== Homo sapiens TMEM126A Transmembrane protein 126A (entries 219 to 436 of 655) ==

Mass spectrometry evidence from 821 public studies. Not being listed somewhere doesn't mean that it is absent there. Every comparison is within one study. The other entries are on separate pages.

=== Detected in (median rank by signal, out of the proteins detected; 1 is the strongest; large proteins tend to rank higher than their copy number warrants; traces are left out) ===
- skeletal muscle myotubes; no. 1900 of 3600 (1 study)
- HaCaT cells; no. 2800 of 7100 (4 studies, 940 to 3500)
- Capan-2 cells; no. 2300 of 4900 (1 study)
- Jurkat cells; no. 2700 of 7000 (8 studies, middle half 2400 to 3000)
- glioblastoma cells; no. 2800 of 7200 (3 studies, 2700 to 3600)
- bone marrow plasma cells; no. 2300 of 4900 (2 studies, 2100 to 2500)
- skin tumor; no. 2700 of 6500 (1 study)
- patient-derived tumoroids; no. 2700 of 6600 (1 study)
- ERα-CALUX cells; no. 2300 of 4700 (1 study)
- pancreas; no. 2600 of 6300 (2 studies, 2200 to 3000)
- SK-MEL-28 cells; no. 3500 of 11000 (1 study)
- colorectal tumor; no. 3000 of 8000 (2 studies, 2900 to 3000)
- 3D bone model; no. 1900 of 3300 (1 study)
- U2OS cells; no. 2400 of 5200 (16 studies, middle half 1900 to 3100)
- T47D cells; no. 2000 of 3800 (7 studies, 860 to 2700)
- soleus muscle; no. 2300 of 4700 (2 studies, 1000 to 3600)
- Hs 578T cells; no. 2600 of 5800 (1 study)
- substantia nigra; no. 2400 of 5000 (2 studies, 1800 to 2900)
- MCF10A cells; no. 2900 of 7200 (5 studies, 1600 to 3900)
- AMO-1 cells; no. 2400 of 5300 (1 study)
- organotypic epidermis; no. 2800 of 6700 (1 study)
- SET-2 cells; no. 2600 of 5900 (1 study)
- VCaP cells; no. 2700 of 6300 (2 studies, 2300 to 3100)
- KM12L4a cells; no. 2600 of 5600 (1 study)
- dermal fibroblasts; no. 2600 of 5700 (6 studies, 1700 to 3900)
- KG-1a cells; no. 2600 of 6000 (1 study)
- glioma stem cells; no. 3200 of 8500 (2 studies, 2500 to 3800)
- coronary artery endothelial cells; no. 2400 of 4800 (1 study)
- brain microvascular endothelial cells; no. 2500 of 5300 (3 studies, 1800 to 2700)
- right ventricle myocardium; no. 1800 of 2600 (1 study)
- glioblastoma primary cells; no. 1900 of 3200 (1 study)
- SU.86.86 cells; no. 3100 of 7900 (1 study)
- monocyte-derived macrophages; no. 2600 of 5700 (6 studies, 1500 to 3100)
- anterior lens capsule; no. 2600 of 5500 (1 study)
- MDA-MB-231 cells; no. 2600 of 5700 (17 studies, middle half 2300 to 3000)
- platelets; no. 2100 of 3500 (3 studies, 840 to 2500)
- HGEK-16 gingival keratinocytes (Homo sapiens with Aggregatibacter aphrophilus); no. 2000 of 3300 (1 study)
- brown adipocytes; no. 1900 of 3100 (1 study)
- pancreatic duct-like organoids; no. 2300 of 4200 (1 study)
- BT-549 cells; no. 2900 of 7000 (1 study)
- skin mast cells; no. 1900 of 2900 (1 study)
- DU145 cells; no. 2700 of 6200 (2 studies, 2600 to 2900)
- LP-1 cells; no. 3100 of 8100 (1 study)
- HEK293T cells; no. 2900 of 6700 (22 studies, middle half 2500 to 3400)
- MIA PaCa-2 cells; no. 2800 of 6400 (6 studies, 1600 to 3600)
- NCI-H292 cells; no. 2700 of 6000 (1 study)
- MCF-7 cells; no. 2700 of 5900 (19 studies, middle half 2000 to 3100)
- A549 cells (Homo sapiens with Influenza B virus); no. 2600 of 5300 (1 study)
- skin fibroblasts; no. 2500 of 5000 (4 studies, 1700 to 4300)
- neural progenitor cells; no. 3000 of 7300 (3 studies, 2100 to 4500)
- cardiac fibroblasts; no. 2200 of 3900 (1 study)
- HGEK-16 gingival keratinocytes; no. 2000 of 3100 (1 study)
- enteroids; no. 2800 of 6300 (1 study)
- acute myeloid leukemia cells; no. 2300 of 4300 (1 study)
- pancreatic tumor; no. 3200 of 8200 (2 studies, 2500 to 3900)
- pancreatic stellate cells; no. 2300 of 4200 (1 study)
- BT-20 cells; no. 2800 of 6000 (2 studies, 1900 to 3600)
- iPSC-derived cardiac cells; no. 2900 of 6800 (1 study)
- pancreatic cancer cells; no. 2800 of 6300 (3 studies, 2100 to 3300)
- cerebellum; no. 2100 of 3500 (4 studies, 1400 to 2600)
- A549 cells; no. 3000 of 6900 (21 studies, middle half 2500 to 3400)
- AML blasts; no. 2700 of 5800 (2 studies, 2100 to 3300)
- HEL92.1.7 cells; no. 2700 of 5800 (1 study)
- AC16 cells; no. 2900 of 6500 (2 studies, 2600 to 3200)
- parietal cortex; no. 2200 of 3700 (1 study)
- TT cells; no. 3200 of 8100 (1 study)
- ileum; no. 2100 of 3500 (1 study)
- HGEK-16 gingival keratinocytes (Homo sapiens with Aggregatibacter aphrophilus with Aggregatibacter actinomycetemcomitans); no. 2100 of 3300 (1 study)
- MEL202 R625G-DEG cells; no. 3200 of 7900 (1 study)
- Tig120 fibroblasts; no. 2100 of 3500 (1 study)
- cortical organoids; no. 2500 of 4900 (3 studies, 2000 to 3000)
- paraganglioma; no. 2100 of 3500 (1 study)
- mitral valve; no. 2000 of 3000 (1 study)
- skin organoid epidermis; no. 3100 of 7100 (1 study)
- colon; no. 2400 of 4400 (3 studies, 2300 to 2700)
- keratinocytes; no. 2400 of 4300 (3 studies, 2300 to 2600)
- CD4+ CAR-T cells; no. 2600 of 5100 (1 study)
- HepAD38 cells; no. 2400 of 4400 (1 study)
- cancer-associated fibroblasts; no. 3000 of 6700 (2 studies, 2600 to 3400)
- PNT1A cells; no. 2700 of 5300 (1 study)
- RPMI-8226 cells; no. 2900 of 6200 (2 studies, 2400 to 3400)
- adipose tissue mast cells; no. 2000 of 3000 (1 study)
- pancreatic stroma; no. 2700 of 5300 (1 study)
- HAP1 cells; no. 3100 of 7100 (10 studies, middle half 1900 to 3700)
- dentate gyrus; no. 2600 of 4900 (1 study)
- lymphoblastoid cells; no. 2200 of 3600 (2 studies, 1900 to 2600)
- lung; no. 3500 of 8800 (3 studies, 3500 to 4700)
- IGROV1 cells; no. 2700 of 5200 (1 study)
- MDA-MB-468 cells; no. 3000 of 6700 (3 studies, 3000 to 3200)
- brainstem; no. 2400 of 4000 (1 study)
- SKM-1 cells; no. 2900 of 6000 (1 study)
- temporal lobe; no. 2300 of 3800 (1 study)
- breast tumor; no. 2800 of 5700 (2 studies, 2400 to 3200)
- EOL-1 cells; no. 2900 of 5900 (1 study)
- intestinal epithelial cell monolayers; no. 2800 of 5500 (1 study)
- Ramos cells; no. 3100 of 6600 (3 studies, 2500 to 3500)
- RPE1 cells; no. 2700 of 5100 (2 studies, 2600 to 2800)
- cardiac organoids; no. 2700 of 5200 (2 studies, 2100 to 3400)
- CuFi-5 cells; no. 2300 of 3700 (1 study)
- A375R cells; no. 2900 of 5600 (1 study)
- HSMM-C3 cells; no. 2500 of 4100 (1 study)
- Kasumi-1 cells; no. 2900 of 5900 (1 study)
- ovarian tumor; no. 3300 of 7300 (3 studies, 2500 to 3400)
- H4 neuroglioma cells; no. 2200 of 3500 (1 study)
- LS174T cells; no. 3000 of 6000 (1 study)
- macrophages; no. 2300 of 3600 (2 studies, 2300 to 2400)
- C-28/I2 cells; no. 2400 of 3800 (1 study)
- peripheral blood leukemia cells; no. 2900 of 5600 (3 studies, 2600 to 3400)
- A2780 cells; no. 3300 of 7300 (3 studies, 1800 to 4300)
- HFF-1 cells (Homo sapiens with Human betaherpesvirus 5); no. 2700 of 5100 (1 study)
- stem cell-derived cardiomyocyte aggregates; no. 2400 of 4000 (1 study)
- CHME3 cells; no. 2400 of 3800 (1 study)
- peripheral blood leukocytes; no. 2500 of 4100 (1 study)
- induced neurons; no. 3400 of 7600 (3 studies, 1400 to 3700)
- THP-1 cells; no. 2900 of 5600 (10 studies, middle half 2200 to 3200)
- trophectoderm-like cells; no. 3600 of 8600 (1 study)
- endothelial cells; no. 2600 of 4300 (1 study)
- iPS cells; no. 2600 of 4300 (3 studies, 2100 to 2700)
- A549-ACE2 cells (Homo sapiens with Severe acute respiratory syndrome-related coronavirus); no. 3000 of 5700 (1 study)
- SK-N-SH cells (Homo sapiens with Severe acute respiratory syndrome coronavirus 2); no. 2700 of 4600 (1 study)
- neurons; no. 3000 of 5800 (1 study)
- bone marrow mesenchymal progenitor cells; no. 2300 of 3500 (1 study)
- telencephalic organoids; no. 3000 of 5900 (1 study)
- breast; no. 3400 of 7300 (1 study)
- MM.1S cells; no. 3100 of 6400 (4 studies, 2200 to 5200)
- BT40 cells; no. 2700 of 4600 (1 study)
- lung tumor; no. 3300 of 6800 (2 studies, 2900 to 3700)
- SK-BR-3 cells; no. 3000 of 5700 (2 studies, 2800 to 3200)
- T-REx-293 cells; no. 3800 of 8900 (1 study)
- HCT116 cells; no. 3300 of 6700 (17 studies, middle half 2600 to 3900)
- Calu-3 cells; no. 3500 of 7400 (2 studies, 2400 to 4500)
- DKFZ-BT66 cells; no. 3000 of 5700 (1 study)
- AML cells; no. 3200 of 6300 (2 studies, 2400 to 4000)
- LPS141 cells; no. 3300 of 6600 (1 study)
- gingival fibroblasts (Homo sapiens with Human alphaherpesvirus 1); no. 2900 of 5200 (1 study)
- AGS cells; no. 2900 of 5300 (3 studies, 2400 to 3100)
- KG-1 cells; no. 3100 of 6000 (1 study)
- cerebral organoids; no. 3000 of 5400 (5 studies, 2000 to 3500)
- HPAF-II cells; no. 2800 of 4900 (1 study)
- bone marrow mesenchymal stem cells; no. 3400 of 7100 (1 study)
- NT2-D1 cells; no. 2800 of 4800 (1 study)
- dermal microvascular endothelial cells; no. 3300 of 6700 (2 studies, 2200 to 4400)
- vertebra bone marrow; no. 3000 of 5400 (1 study)
- HCCLM3 cells; no. 3100 of 5800 (1 study)
- SW480 cells; no. 3500 of 7400 (6 studies, 2000 to 4500)
- NIH:OVCAR-3 cells; no. 2900 of 4900 (1 study)
- intestinal organoid monolayers (Homo sapiens with microbial community); no. 3300 of 6300 (1 study)
- SW1990 cells; no. 3400 of 7000 (1 study)
- NB4 cells; no. 3200 of 6000 (1 study)
- 1321N1 cells; no. 4300 of 11000 (1 study)
- coronary artery smooth muscle cells; no. 2500 of 3600 (2 studies, 2300 to 2600)
- 1BR3-hTERT cells; no. 3500 of 7400 (1 study)
- MCF7 and T47D cells; no. 3600 of 7400 (1 study)
- iPSC-derived astrocytes (Homo sapiens with JC polyomavirus); no. 3600 of 7600 (1 study)
- high-grade glioma; no. 2800 of 4600 (1 study)
- colorectal cancer organoids; no. 3300 of 6300 (2 studies, 2300 to 4300)
- double-positive cells; no. 3200 of 5800 (1 study)
- THP-1 cells (Homo sapiens with Semliki Forest virus); no. 2900 of 4900 (1 study)
- CD8+ CAR-T cells; no. 3300 of 6400 (1 study)
- 22Rv1 cells; no. 3100 of 5600 (6 studies, 870 to 3300)
- retinal pigment epithelium; no. 3500 of 7100 (1 study)
- hESC-derived organoids; no. 3500 of 7200 (1 study)
- iPSC-derived retinal pigment epithelium; no. 3600 of 7600 (1 study)
- skull; no. 3000 of 5100 (1 study)
- MM6 cells; no. 3200 of 5900 (1 study)
- pelvis bone marrow; no. 3100 of 5500 (1 study)
- DKFZ-BT40 cells; no. 3200 of 5600 (1 study)
- OECM-1 cells; no. 3400 of 6700 (1 study)
- mesenchymal stem cells; no. 2800 of 4500 (2 studies, 1300 to 4300)
- NCI-H1568 cells; no. 3600 of 7200 (1 study)
- UT-7 cells; no. 3200 of 5900 (1 study)
- AsPC-1 cells; no. 3500 of 6700 (1 study)
- vertebra; no. 3200 of 5700 (1 study)
- DAOY cells; no. 3300 of 5900 (2 studies, 3100 to 3500)
- bone marrow stromal stem cells; no. 2600 of 3700 (1 study)
- ML-2 cells; no. 3200 of 5800 (1 study)
- Hep3B2.1-7 cells; no. 3400 of 6600 (1 study)
- colon organoids; no. 3700 of 7500 (1 study)
- giant cell tumor of bone cells; no. 3600 of 7000 (1 study)
- WaGa cells (Homo sapiens with Merkel cell polyomavirus); no. 2800 of 4200 (1 study)
- MRC-5 cells; no. 3000 of 4700 (2 studies, 2500 to 3500)
- SK-N-BE(2) cells (Homo sapiens with Human alphaherpesvirus 3); no. 3200 of 5600 (1 study)
- U937 cells; no. 3600 of 6800 (2 studies, 3400 to 3700)
- dermal lymphatic endothelial cells; no. 3000 of 4600 (1 study)
- iPSC-derived neural cells; no. 4000 of 8300 (1 study)
- U1 cells (Homo sapiens with Human immunodeficiency virus 1); no. 3500 of 6400 (1 study)
- carotid atherosclerotic plaque; no. 2900 of 4400 (1 study)
- skull bone marrow; no. 2900 of 4300 (1 study)
- Caco-2 cells (Homo sapiens with Severe acute respiratory syndrome coronavirus 2); no. 3100 of 4900 (3 studies, 2100 to 3400)
- HPNE cells; no. 3100 of 4900 (1 study)
- peripheral blood mononuclear cells; no. 3500 of 6300 (3 studies, 2600 to 3500)
- HEK293 cells; no. 3700 of 7100 (26 studies, middle half 2800 to 4400)
- MRC-5 cells (Homo sapiens with Simian adenovirus Y25 with Severe acute respiratory syndrome coronavirus 2); no. 3400 of 5900 (1 study)
- kidney tubular epithelial cells; no. 4200 of 9200 (1 study)
- limbal epithelial stem cells; no. 2800 of 4100 (1 study)
- osteosarcoma cells; no. 3700 of 7100 (1 study)
- MD55A3 cells; no. 3900 of 7700 (1 study)
- intracellular in epithelial cells (Pseudomonas aeruginosa with Homo sapiens); no. 2900 of 4200 (1 study)
- osteoblasts; no. 3800 of 7100 (1 study)
- MDA-MB-231-LM2 cells; no. 3400 of 5600 (1 study)
- JeKo-1 cells; no. 3400 of 5500 (1 study)
- RC-K8 cells; no. 4000 of 7800 (1 study)
- HEK293 Flp-In cells; no. 4200 of 8400 (1 study)
- COR-L24 cells; no. 4200 of 8500 (1 study)
- EBC-1 cells; no. 3800 of 7100 (1 study)
- kidney tubulointerstitium; no. 3800 of 6800 (1 study)
- white matter; no. 3800 of 6900 (1 study)
- GSC456 glioblastoma stem cells; no. 3800 of 7000 (1 study)
- A431 cells; no. 4100 of 7900 (3 studies, 2400 to 4300)
- cancer cell lines; no. 3800 of 6900 (2 studies, 3100 to 4600)
- KYSE-270 cells; no. 4200 of 8300 (1 study)
- HL-60 cells; no. 3500 of 5700 (3 studies, 3000 to 3900)
- embryoid bodies; no. 3900 of 7200 (1 study)
- A549-ACE2 cells (Homo sapiens with Severe acute respiratory syndrome coronavirus 2); no. 3500 of 5700 (3 studies, 2800 to 3600)
- synovial membrane; no. 3900 of 7000 (1 study)
- A549-ACE2 cells; no. 3500 of 5700 (3 studies, 2800 to 3600)
- pelvis; no. 3400 of 5400 (1 study)
- Mono-Mac-6 cells; no. 3600 of 6000 (1 study)